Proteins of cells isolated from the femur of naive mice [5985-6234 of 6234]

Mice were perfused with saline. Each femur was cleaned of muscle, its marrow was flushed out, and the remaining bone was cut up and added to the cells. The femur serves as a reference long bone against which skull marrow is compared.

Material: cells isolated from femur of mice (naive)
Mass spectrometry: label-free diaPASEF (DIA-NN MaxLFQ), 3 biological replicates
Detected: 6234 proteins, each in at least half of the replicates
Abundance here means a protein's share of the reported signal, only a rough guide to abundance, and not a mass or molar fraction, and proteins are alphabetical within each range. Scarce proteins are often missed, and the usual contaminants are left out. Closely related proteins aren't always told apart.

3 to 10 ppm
gene,name
Abhd4,(Lyso)-N-acylphosphatidylethanolamine lipase
Acnat1,Acyl-coenzyme A amino acid N-acyltransferase 1
Akap1,"A-kinase anchor protein 1, mitochondrial"
Ap4s1,AP-4 complex subunit sigma-1
Arb2a,Cotranscriptional regulator ARB2A
Ark2n,Protein ARK2N
Arl2bp,ADP-ribosylation factor-like protein 2-binding protein
Atf2,Cyclic AMP-dependent transcription factor ATF-2
Banp,Protein BANP
Bms1,"BMS1 homolog, ribosome assembly protein (Yeast)"
Borcs5,BLOC-1-related complex subunit 5
C2cd2l,Phospholipid transfer protein C2CD2L
C2cd4c,C2 calcium-dependent domain-containing protein 4C
Ca5b,"Carbonic anhydrase 5B, mitochondrial"
Caap1,Caspase activity and apoptosis inhibitor 1
Cabin1,Calcineurin-binding protein 1
Camsap1,Calmodulin-regulated spectrin-associated protein 1
Cd151,CD151 antigen
Cd2,T-cell surface antigen CD2
Cenpq,Centromere protein Q
Chuk,Inhibitor of nuclear factor kappa-B kinase subunit alpha
Ckap2l,Cytoskeleton-associated protein 2-like
Clcn2,Chloride channel protein 2
Cnnm4,Metal transporter CNNM4
COA4,"Cytochrome c oxidase assembly factor 4 homolog, mitochondrial"
Coa5,Cytochrome c oxidase assembly factor 5
Cox19,Cytochrome c oxidase assembly protein COX19
Csf1r,Macrophage colony-stimulating factor 1 receptor
Cst7,Cystatin-F
Ctc1,CST complex subunit CTC1
Ctsw,Cathepsin W
Ctu1,Cytoplasmic tRNA 2-thiolation protein 1
Cxcr2,C-X-C chemokine receptor type 2
Cym,Chymosin
Dab2,Disabled homolog 2
Dcun1d5,DCN1-like protein 5
Dhrsx,Polyprenol dehydrogenase
Dhx34,Probable ATP-dependent RNA helicase DHX34
Dnah7a,"Dynein, axonemal, heavy chain 7C"
Dop1b,Protein DOP1B
Dtl,Denticleless protein homolog
Dzank1,Double zinc ribbon and ankyrin repeat-containing protein 1
Edrf1,Erythroid differentiation-related factor 1
Egfr,Epidermal growth factor receptor
Ehhadh,Peroxisomal bifunctional enzyme
Eif1a,Eukaryotic translation initiation factor 1A
Elovl1,Very long chain fatty acid elongase 1
Elp4,Elongator complex protein 4
Emg1,Ribosomal RNA small subunit methyltransferase NEP1
Eng,Endoglin
Erlin1,Erlin-1
Fads1,Acyl-CoA (8-3)-desaturase
Fbxl8,F-box/LRR-repeat protein 8
Fbxo5,F-box only protein 5
Ferry3,FERRY endosomal RAB5 effector complex subunit 3
Fetub,Fetuin-B
Fkbpl,FK506-binding protein-like
Fstl1,Follistatin-related protein 1
Ftsj1,tRNA (cytidine(32)/guanosine(34)-2'-O)-methyltransferase
Fuom,Fucose mutarotase
Gc,Vitamin D-binding protein
Gcat,"2-amino-3-ketobutyrate coenzyme A ligase, mitochondrial"
Gimap7,"GTPase, IMAP family member 7"
Glt8d1,Glycosyltransferase 8 domain-containing protein 1
Gm9733,Predicted gene 9733
Gngt2,Guanine nucleotide-binding protein G(I)/G(S)/G(O) subunit gamma-T2
Gp6,Platelet glycoprotein VI
Gstm4,Glutathione S-transferase Mu 4
Gtf2a2,Transcription initiation factor IIA subunit 2
Gtf3c2,General transcription factor 3C polypeptide 2
Hdac8,Histone deacetylase 8
Hint3,Adenosine 5'-monophosphoramidase HINT3
Hps6,BLOC-2 complex member HPS6
Ifitm2,Interferon-induced transmembrane protein 2
Ift20,Intraflagellar transport protein 20 homolog
Igkv1-99,Immunoglobulin kappa variable 1-99
Il17ra,Interleukin-17 receptor A
Inpp5j,"Phosphatidylinositol 4,5-bisphosphate 5-phosphatase A"
Inppl1,"Phosphatidylinositol 3,4,5-trisphosphate 5-phosphatase 2"
Jak3,Tyrosine-protein kinase JAK3
Jarid2,Protein Jumonji
Kdm1b,Lysine-specific histone demethylase 1B
Kdm2b,Lysine-specific demethylase 2B
Kif3c/Kif3b,Kinesin-like protein KIF3C
Kmo,Kynurenine 3-monooxygenase
Kptn,KICSTOR complex protein kaptin
Ksr1,Kinase suppressor of Ras 1
Kyat1,Kynurenine--oxoglutarate transaminase 1
Lgalsl,Galectin-related protein
Lrif1,Ligand-dependent nuclear receptor-interacting factor 1
Lrrc8c,Volume-regulated anion channel subunit LRRC8C
Lyrm7,Complex III assembly factor LYRM7
Mad2l1bp,MAD2L1-binding protein
Malsu1,Mitochondrial assembly of ribosomal large subunit protein 1
Map4k4,Mitogen-activated protein kinase kinase kinase kinase 4
Mau2,MAU2 chromatid cohesion factor homolog
Meak7,MTOR-associated protein MEAK7
Med11,Mediator of RNA polymerase II transcription subunit 11
Med26,Mediator of RNA polymerase II transcription subunit 26
Med6,Mediator of RNA polymerase II transcription subunit 6
Mgat5,"Alpha-1,6-mannosylglycoprotein 6-beta-N-acetylglucosaminyltransferase A"
Mical3,[F-actin]-monooxygenase MICAL3
Micos10,MICOS complex subunit Mic10
Mlh1,DNA mismatch repair protein Mlh1
Mpp4,MAGUK p55 subfamily member 4
Mrpl33,Large ribosomal subunit protein bL33m
Msl2,E3 ubiquitin-protein ligase MSL2
Mtif2,"Translation initiation factor IF-2, mitochondrial"
Mturn,Maturin
Nabp2,SOSS complex subunit B1
Nckipsd,NCK-interacting protein with SH3 domain
Ndufa1,NADH dehydrogenase [ubiquinone] 1 alpha subcomplex subunit 1
Nemp1,Nuclear envelope integral membrane protein 1
Nkapd1,NKAP domain-containing 1
Nol12,Nucleolar protein 12
Nom1,Nucleolar MIF4G domain-containing protein 1
Npat,Protein NPAT
Nrros,Transforming growth factor beta activator LRRC33
Nsmce4a,Non-structural maintenance of chromosomes element 4
Nudt8,Mitochondrial coenzyme A diphosphatase NUDT8
Ofd1,Centriole and centriolar satellite protein OFD1
Pacs2,Phosphofurin acidic cluster sorting protein 2
Pank4,4'-phosphopantetheine phosphatase
Pcid2,PCI domain-containing protein 2
Pck1,"Phosphoenolpyruvate carboxykinase, cytosolic [GTP]"
Pde4d,"3',5'-cyclic-AMP phosphodiesterase 4D"
Pdgfrb,Platelet-derived growth factor receptor beta
Pdzd11,PDZ domain-containing protein 11
Pi4k2b,Phosphatidylinositol 4-kinase type 2-beta
Pja2,E3 ubiquitin-protein ligase Praja-2
Pms1,"PMS1 homolog 1, mismatch repair system component"
Poglut3,Protein O-glucosyltransferase 3
Pold4,DNA polymerase delta subunit 4
Pop1,"Processing of 1, ribonuclease P/MRP family, (S. cerevisiae)"
Ppp1r14b,Protein phosphatase 1 regulatory subunit 14B
Prnp,Major prion protein
Ptar1,Protein prenyltransferase alpha subunit repeat-containing 1
Ptp4a2,Protein tyrosine phosphatase type IVA 2
Ptpmt1,Phosphatidylglycerophosphatase and protein-tyrosine phosphatase 1
Ptpn9,Tyrosine-protein phosphatase non-receptor type 9
Q3UE31,Uncharacterized protein KIAA0930 homolog
Q9CYI0,Protein Njmu-R1
Rab17,Ras-related protein Rab-17
Rab28,Ras-related protein Rab-28
Ralgps2,Ras-specific guanine nucleotide-releasing factor RalGPS2
Rassf3,Ras association domain-containing protein 3
Rbbp8,DNA endonuclease RBBP8
Rbm19,Probable RNA-binding protein 19
Rbpms2/Rbpms,RNA-binding protein with multiple splicing 2
Rdh13,Retinol dehydrogenase 13
Recql,ATP-dependent DNA helicase Q1
Reps2,RalBP1-associated Eps domain-containing protein 2
Resf1,Retroelement silencing factor 1
Rfx5,DNA-binding protein Rfx5
Rgl2,Ral guanine nucleotide dissociation stimulator-like 2
Rimoc1,RAB7A-interacting MON1-CCZ1 complex subunit 1
Rnf115,E3 ubiquitin-protein ligase RNF115
Rnf34,E3 ubiquitin-protein ligase RNF34
Rpf2,Ribosome production factor 2 homolog
Rpusd2,Pseudouridylate synthase RPUSD2
Rrm2b,Ribonucleoside-diphosphate reductase subunit M2 B
Rrp9,U3 small nucleolar RNA-interacting protein 2
Sass6,Spindle assembly abnormal protein 6 homolog
Serhl,Serine hydrolase-like protein
Serpina11,Serpin A11
Serpinf2,Alpha-2-antiplasmin
Sh2d3c,SH2 domain-containing protein 3C
Shtn1,Shootin-1
Slc12a6,Solute carrier family 12 member 6
Slc33a1,Acetyl-coenzyme A transporter 1
Slc35b2,Adenosine 3'-phospho 5'-phosphosulfate transporter 1
Slc36a1,Proton-coupled amino acid transporter 1
Slc36a2,Proton-coupled amino acid transporter 2
Slc7a8,Large neutral amino acids transporter small subunit 2
Smarcad1,SWI/SNF-related matrix-associated actin-dependent regulator of chromatin subfamily A containing DEAD/H box 1
Sos1,Son of sevenless homolog 1
Spdl1,Protein Spindly
Spin2c,Spindlin-2C
Srp19,Signal recognition particle 19 kDa protein
Stfa3,Stefin-3
Stk11ip,Serine/threonine-protein kinase 11-interacting protein
Stk16,Serine/threonine-protein kinase 16
Sugct,Succinyl-CoA:glutarate CoA-transferase
Surf2,Surfeit locus protein 2
Sytl5,Synaptotagmin-like protein 5
Tarbp2,RISC-loading complex subunit TARBP2
Tbc1d25,TBC1 domain family member 25
Tbck,TBC domain-containing protein kinase-like protein
Tcf20,Transcription factor 20
Timmdc1,"Complex I assembly factor TIMMDC1, mitochondrial"
Tlcd4,TLC domain-containing protein 4
Tmem165,Putative divalent cation/proton antiporter TMEM165
Tmem201,Transmembrane protein 201
Tmem41b,Transmembrane protein 41B
Tnfrsf21,Tumor necrosis factor receptor superfamily member 21
Tnfsf13b,Tumor necrosis factor ligand superfamily member 13B
Tnrc6c,Trinucleotide repeat-containing gene 6C protein
Ttc32,Tetratricopeptide repeat protein 32
Tubgcp4,Gamma-tubulin complex component 4
Ubl7,Ubiquitin-like protein 7
Ubn1,Ubinuclein-1
Unc119,Protein unc-119 homolog A
Usp32,Ubiquitin carboxyl-terminal hydrolase 32
Usp48,Ubiquitin carboxyl-terminal hydrolase 48
Uvssa,UV-stimulated scaffold protein A
Vars2,"Valine--tRNA ligase, mitochondrial"
Vhl,von Hippel-Lindau disease tumor suppressor
Vps50,Syndetin
Wdfy3,WD repeat and FYVE domain-containing protein 3
Wdr74,WD repeat-containing protein 74
Yju2,Splicing factor YJU2
Zbtb33,Transcriptional regulator Kaiso
Zbtb7b,Zinc finger and BTB domain-containing protein 7B
Zc2hc1a,Zinc finger C2HC domain-containing protein 1A
Zfp362,Zinc finger protein 362
Zfp646,Zinc finger protein 646
Znf131,Zinc finger protein 131
Znf654,Zinc finger protein 654

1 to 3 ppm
symbol,description
4933421I07Rik,RIKEN cDNA 4933421I07 gene
Acvrl1,Activin receptor type-1-like
Akt3,RAC-gamma serine/threonine-protein kinase
Atg4a,Cysteine protease ATG4A
Ccdc97,Coiled-coil domain-containing protein 97
Cd72,B-cell differentiation antigen CD72
Cep95,Centrosomal protein of 95 kDa
Cfap99,Cilia and flagella-associated protein 99
Chtop,Chromatin target of PRMT1 protein
Ddx31,ATP-dependent DNA helicase DDX31
Dolpp1,Dolichyldiphosphatase 1
Fig4,Polyphosphoinositide phosphatase
Htra1,Serine protease HTRA1
Ireb2,Iron-responsive element-binding protein 2
Mfsd1,Lysosomal dipeptide transporter MFSD1
Mrpl52,Large ribosomal subunit protein mL52
Nepro,Nucleolus and neural progenitor protein
Nudt22,Uridine diphosphate glucose pyrophosphatase NUDT22
Pank2,"Pantothenate kinase 2, mitochondrial"
Pdcd7,Programmed cell death protein 7
Pole2,DNA polymerase epsilon subunit 2
Prss57,Serine protease 57
Rfesd,Rieske domain-containing protein
Rnf11,RING finger protein 11
Selenon,Selenoprotein N
Ska3,SKA complex subunit 3
Slc43a2,Large neutral amino acids transporter small subunit 4
Taf8,Transcription initiation factor TFIID subunit 8
Trpc6,Short transient receptor potential channel 6
Yipf5,Protein YIPF5
Zdhhc3,Palmitoyltransferase ZDHHC3
Zfc3h1,"Zinc finger, C3H1-type-containing"